# Allantoate amidinohydrolase (APZ42_014108), Daphnia magna

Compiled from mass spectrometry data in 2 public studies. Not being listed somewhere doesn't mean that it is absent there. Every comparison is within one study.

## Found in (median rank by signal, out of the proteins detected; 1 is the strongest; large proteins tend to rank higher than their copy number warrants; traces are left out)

- gut  #720 of 5000 (1 study)
- whole body  #740 of 4400 (1 study)
- whole organism  #590 of 2300 (1 study)